== LPC 26:0 ==

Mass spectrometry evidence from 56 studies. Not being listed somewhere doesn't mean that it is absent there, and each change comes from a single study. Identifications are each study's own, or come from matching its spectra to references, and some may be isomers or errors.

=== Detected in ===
blood plasma (Mus musculus)  7 studies
blood plasma (Homo sapiens)  6 studies
blood serum (Homo sapiens)  5 studies
sciatic nerve (Mus musculus)  3 studies
liver (Mus musculus)  3 studies
blood plasma (Rattus norvegicus)  3 studies
ear skin (Mus musculus)  2 studies
blood serum (Mus musculus)  2 studies
cerebral cortex (Mus musculus)  2 studies
feces (Mus musculus)  2 studies
cerebellum (Mus musculus)  2 studies
hypothalamus (Mus musculus)  2 studies
medulla (Mus musculus)  2 studies
midbrain (Mus musculus)  2 studies
pons (Mus musculus)  2 studies
thalamus (Mus musculus)  2 studies
brain (Mus musculus)  2 studies
blood serum (Rattus norvegicus)  2 studies
blood serum (Bos taurus)  1 study
whole body (Haemonchus contortus)  1 study
urine (Homo sapiens)  1 study
dedifferentiated liposarcoma cells (Homo sapiens)  1 study
melanoma xenograft tumor (Homo sapiens with Mus musculus)  1 study
esophagus (Homo sapiens)  1 study
induced pluripotent stem cells (Homo sapiens)  1 study
pluripotent stem cells (Homo sapiens)  1 study
definitive endoderm (Homo sapiens)  1 study
anterior foregut endoderm (Homo sapiens)  1 study
lung progenitor cells (Homo sapiens)  1 study
HCT116 cells (Homo sapiens)  1 study
superior frontal white matter (Homo sapiens)  1 study
superior parietal white matter (Homo sapiens)  1 study
blood (Homo sapiens)  1 study
HCT116 spheroids (Homo sapiens)  1 study
MIA PaCa-2 cells (Homo sapiens)  1 study
iPSC-derived microglia (Homo sapiens)  1 study
HEK293 cells (Homo sapiens)  1 study
RCC4 cells (Homo sapiens)  1 study
HT-1080 cells (Homo sapiens)  1 study
adrenal gland (Mus musculus)  1 study
retina (Mus musculus)  1 study
dorsal root ganglion (Mus musculus)  1 study
heart (Mus musculus)  1 study
kidney (Mus musculus)  1 study
basal ganglia (Mus musculus)  1 study
hippocampus (Mus musculus)  1 study
lung (Mus musculus)  1 study
heart ventricle (Mus musculus)  1 study
bone marrow-derived macrophages (Mus musculus)  1 study
cortex (Mus musculus)  1 study
blood serum (Oncorhynchus mykiss)  1 study
distal colon (Rattus norvegicus)  1 study
hippocampus (Rattus norvegicus)  1 study
kidney (Rattus norvegicus)  1 study
lung (Rattus norvegicus)  1 study

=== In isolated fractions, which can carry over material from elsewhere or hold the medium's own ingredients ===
endometrial mesenchymal stem cells, culture medium (Homo sapiens)  1 study
kidney cortex, mitochondria (Rattus norvegicus)  1 study

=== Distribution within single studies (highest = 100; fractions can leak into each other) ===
Mus musculus: medulla 100, pons 84, cerebellum 28, thalamus 23, down to hippocampus 1

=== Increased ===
LCT-MCT ketogenic diet vs control diet [plasma of mice bearing A375 human melanoma xenografts]: 1.6x (n=10)
LCT-MCT ketogenic diet vs control diet [plasma of mice bearing WM3000 human melanoma xenografts]: 2x (n=12)
LCT-MCT ketogenic diet vs control diet [plasma of mice bearing WM3311 human melanoma xenografts]: 1.6x (n=10)
long-chain triglyceride ketogenic diet vs control diet [plasma of mice bearing WM47 human melanoma xenografts]: 1.7x (n=7)
LCT-MCT ketogenic diet vs control diet [plasma of mice bearing WM47 human melanoma xenografts]: 3.1x (n=7)
high-fat diet vs chow diet, both with plain water [serum of adult male C57BL/6 mice]: 3x (n=11)

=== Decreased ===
metabolic syndrome (visit 1) vs control [blood plasma of adult humans]: 2.3x (n=10)
db/db diabetic vs db/m control [blood plasma of mice]: 2.4x (n=5)
alkylglycerol diet vs standard chow, in dilated cardiomyopathy [blood plasma of 26-week-old male mice]: 2x (n=8)
aged (112 weeks) vs young (8 weeks) [cerebral cortex of male C57BL/6J mice]: 2.5x (n=5)
Spade vs wild type at 10 weeks [ear skin of mice at 10 weeks of age]: 1.6x (n=3)
dilated cardiomyopathy vs non-transgenic, both on standard chow [ventricles of 26-week-old female mice]: 2x (n=8)

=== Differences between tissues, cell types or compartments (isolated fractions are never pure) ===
cerebellum vs cerebral cortex [brain regions of 92-week-old wild-type C57BL/6N mice]: 44x higher (n=16)